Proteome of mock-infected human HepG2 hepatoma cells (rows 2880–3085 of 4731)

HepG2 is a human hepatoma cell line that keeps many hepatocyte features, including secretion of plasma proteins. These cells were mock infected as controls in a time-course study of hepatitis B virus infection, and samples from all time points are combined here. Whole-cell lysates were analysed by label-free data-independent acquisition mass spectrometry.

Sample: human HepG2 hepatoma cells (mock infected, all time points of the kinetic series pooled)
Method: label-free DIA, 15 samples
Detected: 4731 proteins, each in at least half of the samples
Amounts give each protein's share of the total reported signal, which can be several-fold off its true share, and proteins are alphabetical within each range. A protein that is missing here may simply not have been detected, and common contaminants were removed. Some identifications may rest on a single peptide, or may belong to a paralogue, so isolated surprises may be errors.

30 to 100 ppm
gene	protein_name
ABCB7	Iron-sulfur clusters transporter ABCB7, mitochondrial
ABCC6	ATP-binding cassette sub-family C member 6
ABHD15	Protein ABHD15
ABHD17B	Alpha/beta hydrolase domain-containing protein 17B
ABHD6	Monoacylglycerol lipase ABHD6
ABT1	Activator of basal transcription 1
ADPGK	ADP-dependent glucokinase
ADSS2	Adenylosuccinate synthetase isozyme 2
AHSG	Alpha-2-HS-glycoprotein
AJUBA	LIM domain-containing protein ajuba
ALAD	Delta-aminolevulinic acid dehydratase
ALG3	Dol-P-Man:Man(5)GlcNAc(2)-PP-Dol alpha-1,3-mannosyltransferase
ALG9	Alpha-1,2-mannosyltransferase ALG9
ANO10	Anoctamin-10
APOA2	Apolipoprotein A-II
ARF5	ADP-ribosylation factor 5
ARHGAP21	Rho GTPase-activating protein 21
ARID1B	AT-rich interactive domain-containing protein 1B
ARMCX3	Armadillo repeat-containing X-linked protein 3
ARVCF	Splicing regulator ARVCF
ASH2L	Set1/Ash2 histone methyltransferase complex subunit ASH2
ASL	Argininosuccinate lyase
ATP11A	Phospholipid-transporting ATPase IH
ATP6AP2	Renin receptor
B4GAT1	Beta-1,4-glucuronyltransferase 1
BAIAP2	BAR/IMD domain-containing adapter protein 2
BAK1	Bcl-2 homologous antagonist/killer
BZW2	eIF5-mimic protein 1
C2CD2	C2 domain-containing protein 2
CA5A	Carbonic anhydrase 5A, mitochondrial
CAB39	Calcium-binding protein 39
CAPRIN1	Caprin-1
CARS1	Cysteine--tRNA ligase, cytoplasmic
CFI	Complement factor I
CLNS1A	Methylosome subunit pICln
CLPTM1L	Lipid scramblase CLPTM1L
CNN2	Calponin-2
CNOT1	CCR4-NOT transcription complex subunit 1
COBL	Protein cordon-bleu
COG2	Conserved oligomeric Golgi complex subunit 2
COG5	Conserved oligomeric Golgi complex subunit 5
COPG2	Coatomer subunit gamma-2
COPS2	COP9 signalosome complex subunit 2
COPS8	COP9 signalosome complex subunit 8
COQ3	Ubiquinone biosynthesis O-methyltransferase, mitochondrial
COX11	Cytochrome c oxidase assembly protein COX11, mitochondrial
CUL4A	Cullin-4A
D2HGDH	D-2-hydroxyglutarate dehydrogenase, mitochondrial
DCAF7	DDB1- and CUL4-associated factor 7
DHX33	ATP-dependent RNA helicase DHX33
DNAH9	Dynein axonemal heavy chain 9
DNAJB6	DnaJ homolog subfamily B member 6
DOCK6	Dedicator of cytokinesis protein 6
DRG2	Developmentally-regulated GTP-binding protein 2
EIF2B3	Translation initiation factor eIF2B subunit gamma
EIF3L	Eukaryotic translation initiation factor 3 subunit L
ELP3	Elongator complex protein 3
ERBB2	Receptor tyrosine-protein kinase erbB-2
ERGIC2	Endoplasmic reticulum-Golgi intermediate compartment protein 2
EXOSC5	Exosome complex component RRP46
FAM120A	Constitutive coactivator of PPAR-gamma-like protein 1
FBXL20	F-box/LRR-repeat protein 20
FBXO22	F-box only protein 22
FCF1	rRNA-processing protein FCF1 homolog
FCGRT	IgG receptor FcRn large subunit p51
FGFR4	Fibroblast growth factor receptor 4
FRK	Tyrosine-protein kinase FRK
FUNDC2	FUN14 domain-containing protein 2
FUS	RNA-binding protein FUS
G6PC	
GCC2	GRIP and coiled-coil domain-containing protein 2
GLS2	Glutaminase liver isoform, mitochondrial
GPATCH4	G patch domain-containing protein 4
GRB2	Growth factor receptor-bound protein 2
GSTT1	Glutathione S-transferase theta-1
GSTZ1	Maleylacetoacetate isomerase
GTF2A1	Transcription initiation factor IIA subunit 1
GTF2H1	General transcription factor IIH subunit 1
HDDC2	5'-deoxynucleotidase HDDC2
HDGF	Hepatoma-derived growth factor
HDGFL2	Hepatoma-derived growth factor-related protein 2
HEXIM1	Protein HEXIM1
HIGD2A	HIG1 domain family member 2A, mitochondrial
HLA-B	HLA class I histocompatibility antigen, B alpha chain
HMGA2	High mobility group protein HMGI-C
HMGB3	High mobility group protein B3
HOOK1	Protein Hook homolog 1
HPN	Serine protease hepsin
HPRT1	Hypoxanthine-guanine phosphoribosyltransferase
HSCB	Iron-sulfur cluster co-chaperone protein HscB
HSPA14	Heat shock 70 kDa protein 14
HTATSF1	17S U2 SnRNP complex component HTATSF1
IK	Protein Red
IMPDH1	Inosine-5'-monophosphate dehydrogenase 1
IPO4	Importin-4
ISYNA1	Inositol-3-phosphate synthase 1
IWS1	Protein IWS1 homolog
JSRP1	Junctional sarcoplasmic reticulum protein 1
KIF1B	Kinesin-like protein KIF1B
KIF3A	Kinesin-like protein KIF3A
KNOP1	Lysine-rich nucleolar protein 1
KPNA1	Importin subunit alpha-5
KYAT3	Kynurenine--oxoglutarate transaminase 3
LDLRAD1	Low-density lipoprotein receptor class A domain-containing protein 1
LIG3	DNA ligase 3
LRP10	Low-density lipoprotein receptor-related protein 10
LRRC8E	Volume-regulated anion channel subunit LRRC8E
MACO1	Macoilin
MAD2L1	Mitotic spindle assembly checkpoint protein MAD2A
MAN1B1	Endoplasmic reticulum mannosyl-oligosaccharide 1,2-alpha-mannosidase
MAP2K3	Dual specificity mitogen-activated protein kinase kinase 3
MBLAC2	Acyl-coenzyme A thioesterase MBLAC2
MDC1	Mediator of DNA damage checkpoint protein 1
MED23	Mediator of RNA polymerase II transcription subunit 23
MED4	Mediator of RNA polymerase II transcription subunit 4
METAP1D	Methionine aminopeptidase 1D, mitochondrial
METAP2	Methionine aminopeptidase 2
MFSD5	Molybdate-anion transporter
MFSD6	Major facilitator superfamily domain-containing protein 6
MIEF1	
MIGA2	Mitoguardin 2
MOSPD2	Motile sperm domain-containing protein 2
MOV10	Helicase MOV-10
MYL6B	Myosin light chain 6B
MYO15B	Unconventional myosin-XVB
MYO5B	Unconventional myosin-Vb
NAXD	ATP-dependent (S)-NAD(P)H-hydrate dehydratase
NDUFAF4	NADH dehydrogenase [ubiquinone] 1 alpha subcomplex assembly factor 4
NT5DC1	5'-nucleotidase domain-containing protein 1
NTMT1	N-terminal Xaa-Pro-Lys N-methyltransferase 1
ORM1	Alpha-1-acid glycoprotein 1
P3H3	Prolyl 3-hydroxylase 3
PACSIN3	Protein kinase C and casein kinase substrate in neurons protein 3
PBDC1	Protein PBDC1
PCM1	Pericentriolar material 1 protein
PCNA	Proliferating cell nuclear antigen
PCNP	PEST proteolytic signal-containing nuclear protein
PDK3	[Pyruvate dehydrogenase (acetyl-transferring)] kinase isozyme 3, mitochondrial
PDLIM5	PDZ and LIM domain protein 5
PEX1	Peroxisomal ATPase PEX1
PFKL	ATP-dependent 6-phosphofructokinase, liver type
PKP4	Plakophilin-4
PLEKHA7	Pleckstrin homology domain-containing family A member 7
PLPP6	Polyisoprenoid diphosphate/phosphate phosphohydrolase PLPP6
PM20D2	Xaa-Arg dipeptidase
PNO1	RNA-binding protein PNO1
POLR1F	DNA-directed RNA polymerase I subunit RPA43
POLR2G	DNA-directed RNA polymerase II subunit RPB7
PPP1R9A	Neurabin-1
PPP4R3A	Serine/threonine-protein phosphatase 4 regulatory subunit 3A
PPT2	Lysosomal thioesterase PPT2
PRRC2C	Protein PRRC2C
PWP1	Periodic tryptophan protein 1 homolog
QRSL1	Glutamyl-tRNA(Gln) amidotransferase subunit A, mitochondrial
RAB6A	Ras-related protein Rab-6A
RABGGTB	Geranylgeranyl transferase type-2 subunit beta
RAP1A	Ras-related protein Rap-1A
RBBP5	Retinoblastoma-binding protein 5
RBM45	RNA-binding protein 45
REEP3	Receptor expression-enhancing protein 3
RHOF	Rho-related GTP-binding protein RhoF
RHOG	Rho-related GTP-binding protein RhoG
RPF1	Ribosome production factor 1
RRAS	Ras-related protein R-Ras
RRAS2	Ras-related protein R-Ras2
SAP130	Histone deacetylase complex subunit SAP130
SELENOF	Selenoprotein F
SET	Protein SET
SF1	Splicing factor 1
SFXN2	Sideroflexin-2
SHTN1	Shootin-1
SLAIN2	SLAIN motif-containing protein 2
SLC30A6	Zinc transporter 6
SLC38A2	Sodium-coupled neutral amino acid symporter 2
SMIM4	
SNX1	Sorting nexin-1
SNX6	Sorting nexin-6
SOAT2	Sterol O-acyltransferase 2
SPOUT1	28S rRNA (uridine-N(3))-methyltransferase
SRPK1	SRSF protein kinase 1
STRAP	Serine-threonine kinase receptor-associated protein
STX10	Syntaxin-10
SUSD2	Sushi domain-containing protein 2
SVIL	Supervillin
TBC1D13	TBC1 domain family member 13
TFIP11	Tuftelin-interacting protein 11
THUMPD1	THUMP domain-containing protein 1
TOMM7	Mitochondrial import receptor subunit TOM7 homolog
TRABD	TraB domain-containing protein
TRMT11	tRNA (guanine(10)-N(2))-methyltransferase TRMT11
UBA6	Ubiquitin-like modifier-activating enzyme 6
UBE2M	NEDD8-conjugating enzyme Ubc12
USP9X	Ubiquitin carboxyl-terminal hydrolase 9X
VAC14	Protein VAC14 homolog
VASP	Vasodilator-stimulated phosphoprotein
VPS13A	Intermembrane lipid transfer protein VPS13A
VPS33A	Vacuolar protein sorting-associated protein 33A
VPS36	Vacuolar protein-sorting-associated protein 36
WASF2	Actin-binding protein WASF2
WASHC4	WASH complex subunit 4
WDR44	WD repeat-containing protein 44
WDR46	WD repeat-containing protein 46
WTAP	Pre-mRNA-splicing regulator WTAP
ZCCHC8	Zinc finger CCHC domain-containing protein 8
ZGPAT	Zinc finger CCCH-type with G patch domain-containing protein
ZRANB3	DNA annealing helicase and endonuclease ZRANB3